**Somatic proteome of adult Haemonchus contortus worms [1-254 of 1016]**

Haemonchus contortus, the barber's pole worm, is a blood-feeding nematode of the sheep abomasum and one of the most damaging parasites of livestock. Adult worms were recovered from experimentally infected lambs, lysed in urea and digested with trypsin to profile their somatic proteins. Many gene models in this genome carry only partial or uninformative annotations, so several abundant proteins lack a descriptive name.

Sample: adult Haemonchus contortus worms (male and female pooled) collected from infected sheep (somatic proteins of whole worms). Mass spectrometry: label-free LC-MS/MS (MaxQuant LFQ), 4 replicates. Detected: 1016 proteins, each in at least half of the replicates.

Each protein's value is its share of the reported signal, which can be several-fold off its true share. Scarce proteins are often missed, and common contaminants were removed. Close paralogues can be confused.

| id | description | abundance (%) | seen in |
| --- | --- | --- | --- |
| HCON_00055920 | protein product | 11 | 4/4 |
| HCON_00134300 | domain containing protein | 9.7 | 4/4 |
| HCON_00135050 | protein product | 6 | 4/4 |
| HCON_00105200 | dehydrogenase, partial | 2.6 | 4/4 |
| HCON_00065600 | actin domain containing protein | 2.1 | 4/4 |
| HCON_00128000 | of unknown function DUF148 domain containing protein | 1.7 | 4/4 |
| HCON_00063590 | of unknown function DUF2146 and Glyceraldehyde 3-phosphate dehydrogenase domain containing protein | 1.6 | 4/4 |
| HCON_00093210 | prolyl carboxypeptidase 1 | 1.4 | 4/4 |
| HCON_00072850 | stage specific protein 2 | 1.2 | 4/4 |
| HCON_00028450 | synthesis factor and Translation elongation factor EFTu EF1A domain containing protein | 1.1 | 4/4 |
| HCON_00135061 | protein product | 1.1 | 4/4 |
| HCON_00058150 | domain containing protein | 1.1 | 4/4 |
| HCON_00134390 | domain containing protein | 0.77 | 4/4 |
| HCON_00099370 | protein product | 0.73 | 4/4 |
| HCON_00071480 | aldolase domain containing protein | 0.72 | 4/4 |
| HCON_00067090 | lyase and Fumarase C domain containing protein | 0.7 | 4/4 |
| HCON_00034310 | [Haemonchus contortus] | 0.7 | 4/4 |
| HCON_00134490 | protein product | 0.66 | 4/4 |
| HCON_00048680 | [Haemonchus contortus] | 0.65 | 4/4 |
| HCON_00068130 | carboxykinase domain containing protein | 0.65 | 4/4 |
| HCON_00188550 | transport protein and Vitellinogen and von Willebrand factor domain containing protein | 0.63 | 4/4 |
| HCON_00187120 | hand domain containing protein | 0.62 | 4/4 |
| HCON_00149900 | protein product | 0.58 | 4/4 |
| HCON_00186890 | shock protein 20 | 0.57 | 4/4 |
| HCON_00093830 | 1 precursor | 0.55 | 4/4 |
| HCON_00164340 | protein product | 0.51 | 4/4 |
| HCON_00093255 | prolyl carboxypeptidase 2 | 0.49 | 4/4 |
| HCON_00123530 | HMGIC fusion partner protein and Heat shock protein 70 domain containing protein | 0.47 | 4/4 |
| HCON_00092810 | fatty acid retinoid binding domain containing protein | 0.46 | 4/4 |
| HCON_00074340 | [Haemonchus contortus] | 0.46 | 4/4 |
| HCON_00053830 | domain containing protein | 0.45 | 4/4 |
| HCON_00042350 | dehydrogenase domain containing protein | 0.45 | 4/4 |
| HCON_00194030 | protein product | 0.44 | 4/4 |
| HCON_00186610 | protein product | 0.44 | 4/4 |
| HCON_00160690 | [Haemonchus contortus] | 0.44 | 4/4 |
| HCON_00158840 | protein 3 | 0.44 | 4/4 |
| HCON_00092800 | fatty acid retinoid binding domain containing protein | 0.44 | 4/4 |
| HCON_00185560 | M20 domain containing protein | 0.43 | 4/4 |
| HCON_00126500 | zinc metallopeptidase, partial | 0.42 | 4/4 |
| HCON_00092190 | malate dehydrogenase domain containing protein | 0.4 | 4/4 |
| HCON_00164040 | I-set domain containing protein | 0.4 | 4/4 |
| HCON_00158480 | malate dehydrogenase domain containing protein | 0.39 | 4/4 |
| HCON_00001410 | diphosphate kinase domain containing protein | 0.39 | 4/4 |
| HCON_00184680 | filament domain containing protein | 0.39 | 4/4 |
| HCON_00057800 | protein product | 0.39 | 4/4 |
| HCON_00051830 | domain containing protein | 0.39 | 4/4 |
| HCON_00012090 | protein product | 0.38 | 4/4 |
| HCON_00109300 | substrate solute carrier domain containing protein | 0.37 | 4/4 |
| HCON_00034330 | cis-trans isomerase domain containing protein | 0.35 | 4/4 |
| HCON_00026170 | domain containing protein | 0.34 | 4/4 |
| HCON_00137540 | domain containing protein | 0.34 | 4/4 |
| HCON_00048020 | isomerase | 0.33 | 4/4 |
| HCON_00112720 | protein product | 0.32 | 4/4 |
| HCON_00134380 | domain containing protein | 0.31 | 4/4 |
| HCON_00144160 | filament domain containing protein | 0.3 | 4/4 |
| HCON_00125640 | domain containing protein | 0.29 | 4/4 |
| HCON_00070540 | class-III domain containing protein | 0.28 | 4/4 |
| HCON_00052360 | hydrolase transferase domain containing protein | 0.26 | 4/4 |
| HCON_00070120 | repeat domain containing protein | 0.26 | 4/4 |
| HCON_00006570 | carboxykinase domain containing protein | 0.26 | 4/4 |
| HCON_00162420 | upper | 0.26 | 4/4 |
| HCON_00092780 | fatty acid retinoid binding domain containing protein | 0.26 | 4/4 |
| HCON_00120710 | protein product | 0.25 | 4/4 |
| HCON_00027850 | protein product | 0.25 | 4/4 |
| HCON_00035130 | malate dehydrogenase domain containing protein | 0.24 | 4/4 |
| HCON_00005830 | C1A domain containing protein | 0.24 | 4/4 |
| HCON_00169150 | acid-binding protein 3 | 0.24 | 4/4 |
| HCON_00186980 | shock protein Hsp20 domain containing protein | 0.24 | 4/4 |
| HCON_00043010 | kDa secreted protein | 0.23 | 4/4 |
| HCON_00189960 | domain containing protein | 0.23 | 4/4 |
| HCON_00040700 | iron carrier domain containing protein | 0.23 | 4/4 |
| HCON_00071280 | protein PEBP domain containing protein | 0.23 | 4/4 |
| HCON_00062440 | phosphate-dependent enzyme and Amino acid-binding ACT domain containing protein | 0.23 | 4/4 |
| HCON_00010560 | synthesis factor and Translation elongation factor EFTu EF1A and Translation elongation factor EFG EF2 domain containing protein | 0.22 | 4/4 |
| HCON_00156230 | aminopeptidase | 0.22 | 4/4 |
| HCON_00165270 | phosphotransferase domain containing protein | 0.22 | 4/4 |
| HCON_00135710 | epimerase dehydratase domain containing protein | 0.21 | 4/4 |
| HCON_00189370 | protein product, partial | 0.21 | 4/4 |
| HCON_00135010 | calnexin domain containing protein | 0.21 | 4/4 |
| HCON_00120120 | pyridine nucleotide-disulphide oxidoreductase and Pyridine nucleotide-disulphide oxidoreductase domain containing protein | 0.2 | 4/4 |
| HCON_00047720 | zinc metallopeptidase precursor | 0.2 | 4/4 |
| HCON_00080740 | Cpn10 domain containing protein | 0.2 | 4/4 |
| HCON_00166340 | kinase domain containing protein | 0.19 | 4/4 |
| HCON_00022437 | domain containing protein | 0.19 | 4/4 |
| HCON_00005380 | C1A domain containing protein | 0.19 | 4/4 |
| HCON_00080750 | Cpn60 TCP-1 domain containing protein | 0.19 | 4/4 |
| HCON_00016640 | protein product | 0.19 | 4/4 |
| HCON_00152620 | inhibitor I25 domain containing protein | 0.19 | 4/4 |
| HCON_00027870 | protein product | 0.18 | 4/4 |
| HCON_00036850 | protein product | 0.18 | 4/4 |
| HCON_00018940 | bleomycin resistance protein dioxygenase domain containing protein | 0.18 | 4/4 |
| HCON_00006190 | C1A domain containing protein | 0.18 | 4/4 |
| HCON_00162470 | kDa secreted protein | 0.17 | 4/4 |
| HCON_00061320 | gut membrane polyprotein | 0.17 | 4/4 |
| HCON_00071230 | mutase and Cobalamin (vitamin B12)-binding domain containing protein | 0.17 | 4/4 |
| HCON_00156285 | aminopeptidase | 0.17 | 4/4 |
| HCON_00092790 | fatty acid retinoid binding domain containing protein | 0.17 | 4/4 |
| HCON_00087640 | protein L6E domain containing protein | 0.17 | 4/4 |
| HCON_00085020 | domain containing protein | 0.17 | 4/4 |
| HCON_00172680 | FtsZ domain containing protein | 0.16 | 4/4 |
| HCON_00035530 |  | 0.16 | 4/4 |
| HCON_00076060 | migration inhibitory factor domain containing protein | 0.16 | 4/4 |
| HCON_00136990 | shock protein 90 | 0.16 | 4/4 |
| HCON_00165280 | protein product | 0.16 | 4/4 |
| HCON_00113630 | protein L7Ae L30e S12e Gadd45 domain containing protein | 0.16 | 4/4 |
| HCON_00156030 | domain containing protein | 0.15 | 4/4 |
| HCON_00005260 | FtsZ domain containing protein | 0.15 | 4/4 |
| HCON_00134740 | synthetase domain containing protein | 0.15 | 4/4 |
| HCON_00068240 | shock protein Hsp20 domain containing protein | 0.15 | 4/4 |
| HCON_00017060 | cleavage H-protein domain containing protein | 0.15 | 4/4 |
| HCON_00096710 | shock protein 70 domain containing protein | 0.15 | 4/4 |
| HCON_00193050 | protein product | 0.14 | 4/4 |
| HCON_00029750 | actin-binding domain containing protein | 0.14 | 4/4 |
| HCON_00056540 | S-transferase domain containing protein | 0.14 | 4/4 |
| HCON_00041330 | protein product | 0.14 | 4/4 |
| HCON_00142050 | protein product | 0.14 | 4/4 |
| HCON_00162755 | protein product | 0.14 | 4/4 |
| HCON_00013470 |  | 0.14 | 4/4 |
| HCON_00149170 | ribonucleoprotein and Macrophage migration inhibitory factor domain containing protein | 0.14 | 4/4 |
| HCON_00008400 | protein product | 0.14 | 4/4 |
| HCON_00025230 | PGAM and Metalloenzyme domain containing protein | 0.14 | 4/4 |
| HCON_00122890 | and EGF and Laminin G and GPCR domain containing protein | 0.14 | 2/4 |
| HCON_00083280 | hydroxymethyltransferase domain containing protein | 0.13 | 4/4 |
| HCON_00052190 | hydrolase domain containing protein | 0.13 | 4/4 |
| HCON_00055400 | and Myosin head and Myosin tail domain containing protein | 0.13 | 4/4 |
| HCON_00042950 | myoglobin | 0.13 | 4/4 |
| HCON_00058400 | protein L7Ae L30e S12e Gadd45 domain containing protein | 0.13 | 4/4 |
| HCON_00047830 | zinc metallopeptidase, partial | 0.13 | 4/4 |
| HCON_00116730 | domain containing protein | 0.13 | 4/4 |
| HCON_00148660 | transferase domain containing protein | 0.13 | 4/4 |
| HCON_00162490 |  | 0.12 | 4/4 |
| HCON_00103060 | domain containing protein | 0.12 | 4/4 |
| HCON_00008460 | protein 60S domain containing protein | 0.12 | 4/4 |
| HCON_00112180 | substrate solute carrier domain containing protein | 0.12 | 4/4 |
| HCON_00153260 | and Peptidase A1 domain containing protein | 0.12 | 4/4 |
| HCON_00186530 | protein product | 0.12 | 4/4 |
| HCON_00077090 | protein S3Ae domain containing protein | 0.12 | 4/4 |
| HCON_00005850 | C1A domain containing protein | 0.12 | 4/4 |
| HCON_00021850 | isomerase (PGI) domain containing protein | 0.11 | 4/4 |
| HCON_00117720 | protein product | 0.11 | 4/4 |
| HCON_00078690 | domain containing protein | 0.11 | 4/4 |
| HCON_00008830 | protein product | 0.11 | 4/4 |
| HCON_00012330 | protein product | 0.11 | 4/4 |
| HCON_00147420 | S-transferase and Translation elongation factor EF1B domain containing protein | 0.11 | 4/4 |
| HCON_00004020 | protein product | 0.11 | 4/4 |
| HCON_00014045 |  | 0.11 | 4/4 |
| HCON_00189100 | domain containing protein | 0.11 | 4/4 |
| HCON_00157160 | repeat domain containing protein | 0.11 | 4/4 |
| HCON_00084440 | protein product | 0.11 | 4/4 |
| HCON_00098770 | protein HCOI_00435800 | 0.11 | 4/4 |
| HCON_00188140 | protein product | 0.1 | 4/4 |
| HCON_00095260 | protein product | 0.1 | 4/4 |
| HCON_00140620 | lipoyl attachment and 2-oxoacid dehydrogenase acyltransferase domain containing protein | 0.1 | 4/4 |
| HCON_00005480 | Cathepsin B-like cysteine proteinase 1 | 0.1 | 4/4 |
| HCON_00090020 | protein product | 0.1 | 4/4 |
| HCON_00059810 | protein product | 0.1 | 4/4 |
| HCON_00028280 | protein S8e domain containing protein | 0.1 | 4/4 |
| HCON_00020620 | iron superoxide dismutase domain containing protein | 0.1 | 4/4 |
| HCON_00007790 | shock protein Hsp20 domain containing protein | 0.099 | 4/4 |
| HCON_00005860 | C1A domain containing protein | 0.099 | 4/4 |
| HCON_00063670 | enzyme domain containing protein | 0.099 | 4/4 |
| HCON_00054970 | core domain containing protein | 0.098 | 4/4 |
| HCON_00154460 | protein L2 domain containing protein | 0.098 | 4/4 |
| HCON_00065690 | protein product | 0.097 | 4/4 |
| HCON_00028800 | protein L4 L1e domain containing protein | 0.097 | 4/4 |
| HCON_00115270 | protein S24e domain containing protein | 0.097 | 4/4 |
| HCON_00125150 | protein, partial | 0.097 | 4/4 |
| HCON_00069050 | M16 domain containing protein | 0.096 | 4/4 |
| HCON_00165690 | M16 and Protein phosphatase 4 core regulatory subunit R2 domain containing protein | 0.096 | 4/4 |
| HCON_00059550 | and Intermediate filament domain containing protein | 0.094 | 4/4 |
| HCON_00035460 | protein L29 domain containing protein | 0.093 | 4/4 |
| HCON_00021590 | phosphotransferase domain containing protein | 0.093 | 4/4 |
| HCON_00137980 | and EF hand domain containing protein | 0.093 | 4/4 |
| HCON_00128120 | kinase domain containing protein | 0.092 | 4/4 |
| HCON_00136510 |  | 0.092 | 4/4 |
| HCON_00077050 | repeat domain containing protein | 0.091 | 4/4 |
| HCON_00011760 | protein L14 domain containing protein | 0.09 | 4/4 |
| HCON_00021700 | protein product | 0.088 | 4/4 |
| HCON_00071580 | protein S11 domain containing protein | 0.086 | 4/4 |
| HCON_00193810 | C1A domain containing protein | 0.086 | 3/4 |
| HCON_00167570 | kinase domain containing protein | 0.085 | 4/4 |
| HCON_00052370 | hydrolase transferase domain containing protein | 0.085 | 4/4 |
| HCON_00062220 | cleavage system P-protein domain containing protein | 0.085 | 4/4 |
| HCON_00004650 | protein S7e domain containing protein | 0.084 | 4/4 |
| HCON_00047700 | and Translation elongation factor domain containing protein | 0.082 | 4/4 |
| HCON_00001210 | protein 60S domain containing protein | 0.082 | 4/4 |
| HCON_00086920 | dehydrogenase and Apoptosis regulator Bcl-2 protein and Apoptosis regulator Bcl-2 domain containing protein | 0.082 | 4/4 |
| HCON_00101300 | domain containing protein | 0.081 | 4/4 |
| HCON_00023530 | PQN-52, isoform c | 0.08 | 4/4 |
| HCON_00082980 | substrate solute carrier domain containing protein | 0.08 | 4/4 |
| HCON_00055210 | domain containing protein | 0.079 | 4/4 |
| HCON_00144140 | protein product | 0.079 | 4/4 |
| HCON_00053200 | hydroperoxide reductase Thiol specific antioxidant Mal allergen domain containing protein | 0.078 | 4/4 |
| HCON_00056570 | S-transferase domain containing protein | 0.078 | 4/4 |
| HCON_00160020 | transporter domain containing protein | 0.077 | 4/4 |
| HCON_00123930 | protein S17 domain containing protein | 0.077 | 4/4 |
| HCON_00192310 | protein L36e domain containing protein | 0.076 | 4/4 |
| HCON_00119120 | and ATP-citrate lyase succinyl-CoA ligase domain containing protein | 0.076 | 4/4 |
| HCON_00014070 | protein S6e domain containing protein | 0.075 | 4/4 |
| HCON_00023020 | I-set domain containing protein, partial | 0.075 | 4/4 |
| HCON_00019960 | protein product | 0.074 | 4/4 |
| HCON_00035330 | protein product | 0.074 | 4/4 |
| HCON_00094400 | protein product | 0.074 | 4/4 |
| HCON_00010370 | protein S10 domain containing protein | 0.073 | 4/4 |
| HCON_00046270 | MTCH-1, isoform a | 0.073 | 4/4 |
| HCON_00071960 | protein product | 0.073 | 4/4 |
| HCON_00083050 | factor 1 beta central acidic region and Translation elongation factor EF1B domain containing protein | 0.073 | 4/4 |
| HCON_00034640 | protein product | 0.073 | 4/4 |
| HCON_00097510 | and Transketolase domain containing protein | 0.072 | 4/4 |
| HCON_00105260 | domain containing protein | 0.072 | 4/4 |
| HCON_00099040 | assembly protein (NAP) domain containing protein | 0.07 | 4/4 |
| HCON_00062010 | 7 protein domain containing protein | 0.07 | 4/4 |
| HCON_00124840 | protein product | 0.07 | 4/4 |
| HCON_00003534 | [Haemonchus contortus] | 0.069 | 3/4 |
| HCON_00026430 | complex I subunit conserved region domain containing protein | 0.069 | 4/4 |
| HCON_00002890 | substrate solute carrier domain containing protein | 0.068 | 4/4 |
| HCON_00119540 | domain containing protein | 0.068 | 4/4 |
| HCON_00012320 | protein product | 0.067 | 4/4 |
| HCON_00080090 | protein S8 domain containing protein | 0.067 | 4/4 |
| HCON_00063660 | enzyme domain containing protein, partial | 0.067 | 4/4 |
| HCON_00166300 | protein L18 L5 domain containing protein | 0.066 | 4/4 |
| HCON_00192260 | protein product | 0.066 | 4/4 |
| HCON_00096040 | protein product | 0.066 | 4/4 |
| HCON_00035280 | inhibitor I33 domain containing protein | 0.065 | 4/4 |
| HCON_00064120 | protein product | 0.065 | 4/4 |
| HCON_00138170 | protein product | 0.065 | 4/4 |
| HCON_00189950 | protein product | 0.065 | 4/4 |
| HCON_00105090 | protein L18e domain containing protein | 0.065 | 4/4 |
| HCON_00106250 | protein product | 0.065 | 4/4 |
| HCON_00002880 | protein product | 0.065 | 4/4 |
| HCON_00005820 | proteinase, partial | 0.064 | 4/4 |
| HCON_00005670 | C1A domain containing protein | 0.064 | 4/4 |
| HCON_00138530 | I-set and Protein of unknown function DUF1136 domain containing protein, partial | 0.064 | 4/4 |
| HCON_00189730 | protein product | 0.064 | 4/4 |
| HCON_00110040 | oxidoreductase domain containing protein | 0.064 | 4/4 |
| HCON_00021540 | domain containing protein | 0.063 | 4/4 |
| HCON_00076580 | ferredoxin domain containing protein | 0.063 | 4/4 |
| HCON_00090450 | and Ribosomal protein S27a domain containing protein | 0.063 | 4/4 |
| HCON_00005870 | C1A domain containing protein | 0.063 | 4/4 |
| HCON_00027320 | protein product | 0.063 | 4/4 |
| HCON_00002080 | protein product | 0.062 | 4/4 |
| HCON_00089320 | domain containing protein | 0.062 | 4/4 |
| HCON_00068030 | domain containing protein | 0.062 | 4/4 |
| HCON_00145300 | and Myosin head and Myosin tail domain containing protein | 0.061 | 4/4 |
| HCON_00105610 | protein 60S domain containing protein | 0.061 | 4/4 |
| HCON_00091480 | Homology domain containing protein | 0.061 | 4/4 |
| HCON_00163120 | domain containing protein | 0.06 | 4/4 |
| HCON_00005930 | C1A domain containing protein | 0.06 | 4/4 |
| HCON_00063090 | and Cell division protein 48 and Vps4 oligomerisation domain containing protein | 0.06 | 4/4 |
| HCON_00164980 | protein product | 0.06 | 4/4 |
| HCON_00093250 | prolyl carboxypeptidase 2 | 0.06 | 3/4 |
| HCON_00115770 | domain containing protein | 0.06 | 4/4 |
| HCON_00060940 | nuclease (SNase) and Maternal tudor protein domain containing protein | 0.06 | 4/4 |
| HCON_00133410 | actin-binding and Spectrin repeat and EF-hand domain containing protein | 0.06 | 4/4 |

Alongside many proteins with uninformative names, the list carries core metabolic and structural proteins: actin, a glyceraldehyde-3-phosphate dehydrogenase domain protein, elongation factor 1A, aldolase, fumarase, malate dehydrogenases and phosphoenolpyruvate carboxykinase. Nematode-specific fatty acid and retinol-binding proteins and a vitellogenin-like lipid transport protein also rank high.